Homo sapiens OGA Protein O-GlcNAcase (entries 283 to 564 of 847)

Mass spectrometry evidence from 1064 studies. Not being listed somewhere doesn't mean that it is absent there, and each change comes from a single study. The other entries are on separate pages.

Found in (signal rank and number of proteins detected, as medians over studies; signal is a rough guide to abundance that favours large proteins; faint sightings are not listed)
umbilical vein endothelial cells; no. 1800 of 5600 (4 studies, 840 to 2300)
UM-UC-3 cells; no. 1600 of 4100 (2 studies, 1500 to 1600)
tumor pericytes; no. 1800 of 5600 (1 study)
hepatic progenitor cells; no. 1400 of 3400 (1 study)
THP-1 macrophages (Homo sapiens with Vaccinia virus); no. 2100 of 7200 (1 study)
VCaP cells; no. 1900 of 6300 (2 studies, 1800 to 2100)
A375R cells; no. 1800 of 5600 (1 study)
BT40 cells; no. 1700 of 4600 (1 study)
pericytes (Homo sapiens with Human immunodeficiency virus 1 with Severe acute respiratory syndrome coronavirus 2); no. 2000 of 6500 (1 study)
LGG275 astrocytoma cells; no. 1800 of 5300 (1 study)
SW620 cells; no. 2000 of 6700 (4 studies, 1300 to 2600)
astrocytes; no. 1500 of 4000 (3 studies, 1400 to 1800)
neuroepithelial stem cells; no. 1400 of 3200 (1 study)
chronic lymphocytic leukemia cells; no. 1500 of 3800 (3 studies, 1200 to 2200)
synovial fibroblasts; no. 1900 of 6000 (1 study)
HaCaT cells; no. 1900 of 5800 (5 studies, 1000 to 2400)
RS4;11 cells; no. 1900 of 5800 (1 study)
HEK293 cells; no. 1900 of 6000 (45 studies, middle half 1400 to 2500)
MKL-1 cells (Homo sapiens with Merkel cell polyomavirus); no. 1500 of 3900 (1 study)
gingival crevicular fluid (Homo sapiens with microbial community); no. 1200 of 2500 (1 study)
ECRF24 cells; no. 1400 of 3300 (1 study)
pelvis; no. 1800 of 5400 (1 study)
DKFZ-BT40 cells; no. 1900 of 5600 (1 study)
NCH82 cells; no. 1300 of 2600 (1 study)
HBEC3-KT cells; no. 1700 of 4600 (1 study)
SW480 and SW620 cells; no. 1500 of 3700 (1 study)
CD34+ hematopoietic stem/progenitor cells; no. 2100 of 7000 (1 study)
THP-1 macrophages; no. 1900 of 5600 (4 studies, 1700 to 3500)
myocardium; no. 1900 of 6000 (1 study)
temporal lobe; no. 1500 of 3800 (1 study)
RD cells; no. 2200 of 7700 (2 studies, 2100 to 2300)
2102Ep cells; no. 1400 of 3200 (1 study)
intrahepatic cholangiocarcinoma cell lines; no. 1300 of 2700 (1 study)
sensorimotor cortex; no. 1400 of 3200 (1 study)
AML cells; no. 1800 of 5200 (2 studies, 1600 to 2000)
nasal mucosa; no. 1600 of 4000 (1 study)
HPAF-II cells; no. 1800 of 4900 (1 study)
PC-3 cells; no. 1900 of 5800 (10 studies, middle half 1200 to 2200)
olfactory neuroepithelial cells; no. 1400 of 2900 (1 study)
Ishikawa cells; no. 1800 of 5400 (2 studies, 1400 to 2300)
H1688 cells; no. 1200 of 2200 (1 study)
astrocytes (Homo sapiens with Severe acute respiratory syndrome coronavirus 2); no. 1900 of 5600 (1 study)
SW1990 cells; no. 2100 of 7000 (1 study)
podocytes; no. 1300 of 2400 (1 study)
trophectoderm stem cells; no. 1400 of 3000 (1 study)
OVSAHO cells; no. 1800 of 5000 (1 study)
bone marrow mesenchymal stromal cells; no. 1800 of 4800 (2 studies, 1400 to 2200)
Hs 578T cells; no. 1900 of 5600 (2 studies, 1300 to 2600)
colorectal cancer organoids; no. 2000 of 6200 (3 studies, 1900 to 3900)
HGEK-16 gingival keratinocytes (Homo sapiens with Aggregatibacter aphrophilus); no. 1500 of 3300 (1 study)
primary hepatocytes; no. 1900 of 5400 (2 studies, 1500 to 2300)
kidney tubules; no. 1800 of 5000 (1 study)
T2 cells; no. 1800 of 4700 (1 study)
blood neutrophils; no. 1600 of 4000 (7 studies, 1000 to 1800)
pancreatic islets; no. 2000 of 5800 (2 studies, 990 to 3000)
HGEK-16 gingival keratinocytes (Homo sapiens with Aggregatibacter actinomycetemcomitans); no. 1500 of 3300 (1 study)
A549-ACE2 cells; no. 2000 of 5700 (3 studies, 1500 to 3700)
mature monocyte-derived dendritic cells (Homo sapiens with human herpesvirus 1); no. 1600 of 3800 (1 study)
JHOC-5 cells; no. 2200 of 6900 (2 studies, 1200 to 3200)
A431 cells; no. 2300 of 7900 (3 studies, 2100 to 2700)
HEK293 Flp-In cells; no. 2400 of 8400 (1 study)
Expi293F cells; no. 1500 of 3400 (1 study)
T24 cells; no. 1700 of 4400 (4 studies, 680 to 2600)
epidermis; no. 1400 of 2600 (1 study)
TIG-3 cells; no. 2200 of 6700 (1 study)
substantia nigra; no. 1900 of 5000 (2 studies, 1200 to 2500)
frontal lobe; no. 1400 of 3000 (1 study)
T-REx-293 cells; no. 2200 of 7100 (2 studies, 1100 to 3400)
ERα-CALUX cells; no. 1800 of 4700 (1 study)
BE(2)-C cells; no. 2000 of 5400 (2 studies, 1700 to 2300)
A549-ACE2 cells (Homo sapiens with Severe acute respiratory syndrome coronavirus 2); no. 2000 of 5700 (3 studies, 1500 to 3800)
memory T cells; no. 2000 of 5500 (1 study)
NCI-H1650 cells; no. 1600 of 3300 (1 study)
left ventricle myocardium; no. 1400 of 2700 (2 studies, 1200 to 1700)
IMR-90 cells; no. 2300 of 7500 (1 study)
HGEK-16 gingival keratinocytes; no. 1500 of 3100 (1 study)
pancreatic tumor; no. 2500 of 8200 (2 studies, 2200 to 2700)
A549 cells; no. 2200 of 6400 (23 studies, middle half 1600 to 2400)
tear fluid; no. 1500 of 3200 (2 studies, 1400 to 1700)
skin organoid epidermis; no. 2300 of 7100 (1 study)
left ventricle; no. 2000 of 5600 (4 studies, 1500 to 2800)
hepatocyte-like cells; no. 1600 of 3300 (1 study)
melanoma; no. 2400 of 7300 (3 studies, 1800 to 2900)
RPTEC/TERT1 cells; no. 1700 of 4000 (1 study)
skin; no. 1800 of 4200 (6 studies, 180 to 2500)
AC16 cells (Homo sapiens with Severe acute respiratory syndrome coronavirus 2); no. 1800 of 4400 (1 study)
brain microvascular endothelial cells; no. 2000 of 5300 (3 studies, 1800 to 2800)
Ramos cells; no. 2100 of 5500 (4 studies, 1800 to 2700)
92-1 cells; no. 1500 of 2900 (1 study)
PANC-1 and stellate cell co-culture; no. 1300 of 2200 (1 study)
coronary artery endothelial cells; no. 1900 of 4800 (2 studies, 1400 to 2400)
ovarian tumor; no. 2400 of 7300 (3 studies, 2300 to 2500)
astrocytes (Homo sapiens with Human immunodeficiency virus 1 with Severe acute respiratory syndrome coronavirus 2); no. 2100 of 5600 (1 study)
MOLT-4 cells; no. 2100 of 5600 (2 studies, 1700 to 2400)
dermal fibroblasts; no. 2100 of 5700 (8 studies, middle half 1800 to 2600)
SK-MEL-147 cells; no. 2500 of 8000 (1 study)
AGS cells; no. 2000 of 5300 (3 studies)
HPDE cells; no. 1400 of 2500 (1 study)
SaOS-2 cells; no. 2100 of 5400 (2 studies, 1500 to 2600)
Capan-2 cells; no. 2000 of 4900 (1 study)
endothelial colony forming cells; no. 2600 of 8300 (1 study)
cerebellum; no. 1700 of 3700 (5 studies, 1100 to 2300)
AC16 cells; no. 2300 of 6500 (2 studies, 1500 to 3000)
valve interstitial cells; no. 2500 of 7600 (1 study)
QBI-293 cells; no. 2400 of 7000 (1 study)
giant cell tumor of bone cells; no. 2400 of 7000 (1 study)
skin tumor; no. 2300 of 6500 (1 study)
pancreatic cancer cell lines; no. 1700 of 3500 (1 study)
prostate; no. 1900 of 4700 (2 studies, 1800 to 2100)
Caco-2 cells; no. 2100 of 5200 (5 studies, 470 to 3200)
SiHa cells (Homo sapiens with Human papillomavirus type 16); no. 1800 of 3900 (1 study)
tumor interstitial fluid; no. 1400 of 2200 (1 study)
LUHMES cells; no. 2000 of 4700 (2 studies, 1400 to 2600)
brainstem; no. 1800 of 4000 (1 study)
vertebra; no. 2200 of 5700 (1 study)
medulla oblongata; no. 1500 of 2900 (1 study)
DKFZ-BT66 cells; no. 2200 of 5700 (1 study)
U937 cells; no. 2200 of 5800 (5 studies, 970 to 3200)
H1792 cells; no. 1600 of 2900 (1 study)
mature monocyte-derived dendritic cells (Homo sapiens with human herpesvirus 2); no. 1800 of 3800 (1 study)
SW48 cells; no. 1700 of 3400 (1 study)
HSMM-C3 cells; no. 1900 of 4100 (1 study)
HEL92.1.7 cells; no. 2200 of 5800 (1 study)
mobilized peripheral blood CD34+ cells; no. 2600 of 8300 (1 study)
HSB-2 cells; no. 1700 of 3300 (1 study)
liver endothelial cells; no. 2700 of 8400 (1 study)
C-28/I2 cells; no. 1800 of 3800 (1 study)
NCI-H2030 cells; no. 2300 of 6200 (1 study)
HK-2 cells (Homo sapiens with Severe acute respiratory syndrome coronavirus 2); no. 1900 of 4300 (1 study)
HEK293A cells; no. 1900 of 4400 (1 study)
fibroblasts (Homo sapiens with Human betaherpesvirus 5); no. 2400 of 6900 (1 study)
colorectal adenoma; no. 2100 of 5200 (2 studies, 1700 to 2600)
LS174T cells; no. 2000 of 4700 (2 studies, 1800 to 2300)
SD-1 cells; no. 2200 of 5700 (1 study)
urothelial tumoroids; no. 1800 of 3800 (1 study)
gingival fibroblasts (Homo sapiens with Human alphaherpesvirus 1); no. 2100 of 5200 (1 study)
HCT-15 cells; no. 2300 of 5900 (2 studies, 1600 to 3000)
Hs 766T cells; no. 1300 of 2100 (1 study)
breast; no. 2400 of 6600 (2 studies, 2300 to 2500)
MFM223 and MDA-MB-231 cells; no. 2500 of 6900 (1 study)
ACH-3P cells; no. 1500 of 2600 (1 study)
esophagus; no. 2300 of 5800 (3 studies, 1900 to 3100)
lung microvascular endothelial cells; no. 2000 of 4600 (1 study)
B-ALL cells; no. 1300 of 1800 (1 study)
lung endothelial cells; no. 2800 of 8500 (1 study)
blood outgrowth endothelial cells; no. 2700 of 8300 (1 study)
monocyte-derived mature dendritic cells; no. 1900 of 3900 (1 study)
SET-2 cells; no. 2300 of 5900 (1 study)
articular chondrocytes; no. 2600 of 7200 (1 study)
H4 cells; no. 2200 of 5100 (1 study)
LPS141 cells; no. 2500 of 6600 (1 study)
AMO-1 cells; no. 2200 of 5300 (1 study)
bone marrow mesenchymal stem cells; no. 1900 of 4000 (3 studies, 340 to 2100)
IGROV1 cells; no. 2200 of 5200 (1 study)
pancreatic neuroendocrine neoplasm; no. 2500 of 7000 (1 study)
sperm; no. 2100 of 4500 (4 studies, 850 to 2700)
occipital cortex; no. 1900 of 3800 (1 study)
aortic smooth muscle cells; no. 2200 of 5300 (1 study)
adipose-derived stem cells; no. 1700 of 3100 (1 study)
A549 cells (Homo sapiens with Human adenovirus C serotype 5); no. 2300 of 5600 (1 study)
K562 cells; no. 2400 of 6100 (19 studies, middle half 1600 to 2600)
conventional CD4+ T cells; no. 1700 of 3000 (1 study)
epidermis of skin equivalent; no. 1900 of 3700 (1 study)
KM12 cells; no. 2300 of 5500 (2 studies, 840 to 3700)
naive T cells; no. 2300 of 5400 (1 study)
intestinal organoid monolayers (Homo sapiens with microbial community); no. 2500 of 6300 (1 study)
MEG-01 cells; no. 2600 of 7300 (2 studies, 2500 to 2800)
monocyte-derived mature dendritic cells (Homo sapiens with Human alphaherpesvirus 1); no. 1900 of 3900 (1 study)
HT-1080 cells; no. 2200 of 5000 (5 studies, 950 to 3200)
ACHN cells; no. 1800 of 3400 (1 study)
CaOV3 cells; no. 2200 of 5000 (1 study)
regulatory T cells; no. 1700 of 3100 (1 study)
trophoblast stem cells; no. 2200 of 5200 (2 studies, 2200 to 2300)
parietal cortex; no. 1900 of 3700 (1 study)
kidney; no. 2100 of 4500 (3 studies, 1300 to 2900)
dermal lymphatic endothelial cells; no. 2100 of 4600 (1 study)
colorectal tumor; no. 2500 of 6100 (3 studies, 2200 to 2600)
brain endothelial cells; no. 2900 of 8500 (1 study)
stem cell-derived cardiomyocyte aggregates; no. 2000 of 4000 (1 study)
MDA-MB-415 cells; no. 2000 of 4000 (1 study)
HPNE cells; no. 2200 of 4900 (1 study)
HMEC-1 cells; no. 1800 of 3300 (1 study)
CD3+ T cells; no. 1800 of 3100 (1 study)
lung tumor; no. 2400 of 5700 (4 studies, 1400 to 4100)
myoblasts (Homo sapiens with Zika virus); no. 1800 of 3300 (1 study)
SeAx cells; no. 1900 of 3500 (1 study)
neutrophils; no. 1800 of 3200 (3 studies, 1400 to 2200)
Hep3B2.1-7 cells; no. 2600 of 6600 (1 study)
Huh7 cells; no. 2700 of 7400 (8 studies, middle half 2400 to 3400)
myoblasts; no. 1800 of 3400 (1 study)
THP-1 cells (Homo sapiens with Mycobacterium marinum); no. 1800 of 3100 (1 study)
fibroblasts (Homo sapiens with human cytomegalovirus); no. 2600 of 6600 (1 study)
KM12C cells; no. 2600 of 6800 (1 study)
JSQ-3 cells; no. 1800 of 3300 (1 study)
WM239A cells; no. 2700 of 7200 (1 study)
liver spheroids; no. 2500 of 5900 (1 study)
kidney tubulointerstitium; no. 2600 of 6800 (1 study)
HUVEC; no. 2600 of 6500 (5 studies, 1800 to 3000)
WaGa cells (Homo sapiens with Merkel cell polyomavirus); no. 2100 of 4200 (1 study)
skull bone marrow; no. 2100 of 4300 (1 study)
myotubes; no. 2200 of 4800 (1 study)
leukemic stem/progenitor cells; no. 2900 of 7800 (1 study)
SK-N-BE(2)-C cells; no. 2200 of 4700 (1 study)
cardiac organoids; no. 2600 of 6600 (1 study)
SK-N-BE(2) cells; no. 2600 of 6600 (2 studies, 2600 to 2700)
MOLM-13 cells; no. 2800 of 7600 (2 studies, 2500 to 3100)
pancreatic duct-like organoids; no. 2100 of 4200 (1 study)
Huh7 cells (Homo sapiens with MERS coronavirus); no. 2700 of 6900 (1 study)
patient-derived glioblastoma cells; no. 2100 of 4100 (1 study)
HUVEC-CS cells; no. 2500 of 5900 (1 study)
lung; no. 2800 of 7300 (4 studies, 2000 to 3400)
mammary xenograft tumor (Homo sapiens with Mus musculus); no. 2900 of 8100 (1 study)
thoracic aorta; no. 2700 of 6800 (1 study)
aortic endothelial cells; no. 2600 of 6100 (2 studies, 2400 to 2800)
right ventricle myocardium; no. 1700 of 2600 (1 study)
colon goblet cells; no. 2700 of 6800 (1 study)
NIH:OVCAR-3 cells; no. 2300 of 4900 (1 study)
low-density neutrophils; no. 1800 of 3100 (1 study)
kidney endothelial cells; no. 3000 of 8500 (1 study)
triple-negative breast cancer cells; no. 1600 of 2300 (1 study)
exocrine pancreas; no. 2700 of 6700 (1 study)
differentiated neurons; no. 1900 of 3200 (1 study)
cardiac endothelial cells; no. 3000 of 8400 (1 study)
THP-1 cells; no. 2600 of 6100 (10 studies, middle half 1700 to 3000)
meibomian gland carcinoma cells; no. 2000 of 3800 (1 study)
MOLT-16 cells; no. 1900 of 3400 (1 study)
brown adipocytes; no. 1900 of 3100 (1 study)
OV81.2 cells; no. 2800 of 7200 (1 study)
HCC1937 cells; no. 2100 of 4100 (1 study)
olfactory mucosa; no. 1900 of 3300 (1 study)
SK-N-BE(2) cells (Homo sapiens with Human alphaherpesvirus 3); no. 2500 of 5600 (1 study)
Merkel cell carcinoma xenograft tumor (Homo sapiens with Mus musculus); no. 3500 of 11000 (1 study)
skin fibroblasts; no. 2200 of 4300 (8 studies, middle half 1700 to 2500)
cartilage chondrocytes; no. 1900 of 3100 (1 study)
ALL-SIL cells; no. 2000 of 3300 (1 study)
A431/CCKBR cells; no. 2000 of 3500 (1 study)
gastric cancer cell lines; no. 2900 of 7500 (1 study)
H4 neuroglioma cells; no. 2000 of 3500 (1 study)
glioblastoma tumor; no. 1900 of 3100 (1 study)
transplanted colon organoids; no. 2400 of 4700 (1 study)
iPSC-derived macrophages; no. 2900 of 7200 (2 studies, 1200 to 4600)
MV4-11 cells; no. 2800 of 6700 (5 studies, 2100 to 4300)
KYSE-270 cells; no. 3100 of 8300 (1 study)
skeletal muscle myotubes; no. 2000 of 3400 (2 studies, 1900 to 2200)
right atrium; no. 2500 of 5200 (2 studies, 2200 to 2800)
osteoblasts; no. 2900 of 7100 (1 study)
mature monocyte-derived dendritic cells; no. 2100 of 3800 (1 study)
LOUCY cells; no. 2100 of 3600 (1 study)
SK-BR-3 cells; no. 2600 of 5700 (2 studies, 1500 to 3800)
HFF-1 cells; no. 2400 of 4700 (4 studies, 2000 to 2900)
KURAMOCHI cells; no. 2500 of 5100 (1 study)
Flp-In T-REx 293 cells; no. 3200 of 8300 (1 study)
monocyte-derived macrophages; no. 2700 of 5700 (7 studies, 800 to 4000)
H460 cells; no. 2900 of 6500 (1 study)
KARPAS-45 cells; no. 2000 of 3400 (1 study)
PC-3 and PC-3M cells; no. 1800 of 2600 (1 study)
NB4 cells; no. 2500 of 4900 (2 studies, 1900 to 3100)
liver; no. 2500 of 5100 (11 studies, middle half 2300 to 3100)
BxPC-3 cells; no. 2100 of 3400 (2 studies)
293T cells; no. 2600 of 5400 (2 studies, 2000 to 3200)
NCI-H23 cells; no. 2800 of 6100 (2 studies, 2200 to 3400)
KGN cells; no. 2400 of 4600 (2 studies, 2000 to 2900)
HMC3 cells; no. 3300 of 8100 (2 studies, 2300 to 4200)
pancreas; no. 2900 of 6200 (3 studies, 2700 to 3000)
H226 cells; no. 2000 of 3100 (1 study)
peripheral blood leukocytes; no. 2300 of 4100 (1 study)
NCI-H838 cells; no. 2000 of 3100 (1 study)
skull; no. 2400 of 4200 (2 studies, 2200 to 2600)
CD8+ T cell clones; no. 1900 of 2800 (1 study)
spleen; no. 2100 of 3200 (1 study)
liver metastasis; no. 3100 of 7000 (1 study)
TT cells; no. 3300 of 8100 (1 study)
differentiated neural progenitor cells; no. 2800 of 5900 (1 study)
peripheral blood AML blasts; no. 2700 of 5500 (1 study)
activated CD4+ T cells; no. 2200 of 3400 (1 study)
ovarian carcinoma; no. 2400 of 4400 (1 study)
OMM2.5 cells; no. 2100 of 3400 (1 study)
Calu-3 cells (Homo sapiens with Severe acute respiratory syndrome coronavirus 2); no. 3200 of 7400 (4 studies, 2200 to 4100)
HFF-1 cells (Homo sapiens with Monkeypox virus); no. 2000 of 3000 (1 study)
monocyte-derived mature dendritic cells (Homo sapiens with Human alphaherpesvirus 2); no. 2300 of 3900 (1 study)
293T cells (Homo sapiens with Severe acute respiratory syndrome coronavirus 2); no. 3200 of 7600 (1 study)
OCI-AML3 cells; no. 2700 of 5200 (2 studies, 1800 to 3500)